== ZMO0114 Glutamine amidotransferase of anthranilate synthase in Zymomonas mobilis ==

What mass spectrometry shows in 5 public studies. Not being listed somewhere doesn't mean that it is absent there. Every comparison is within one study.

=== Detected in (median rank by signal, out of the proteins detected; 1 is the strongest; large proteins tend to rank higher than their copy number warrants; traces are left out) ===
• cultured cells  no. 860 of 1500 (5 studies, 670 to 910)

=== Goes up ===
• sucrose-adapted growth vs glucose growth [cell pellets of Zymomonas mobilis ZM4 expressing Caulobacter crescentus glycosyl hydrolase GH3]: 2x (n=3)
• sucrose-adapted growth vs glucose growth [extracellular fraction (culture supernatant) of Zymomonas mobilis ZM4 expressing Caulobacter crescentus glycosyl hydrolase GH3]: 2.8x (n=3)
• minimal vs rich medium, anaerobic, stationary phase [Zymomonas mobilis ZM4 cells grown in minimal medium with glucose vs Zymomonas mobilis ZM4 cells grown in rich medium with glucose]: 1.5x (n=3)

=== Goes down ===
• aerobic vs anaerobic growth, rich medium, growth phase [Zymomonas mobilis ZM4 cells grown in rich medium with glucose]: 1.9x (n=3)
• aerobic vs anaerobic growth, rich medium, stationary phase [Zymomonas mobilis ZM4 cells grown in rich medium with glucose]: 2.3x (n=3)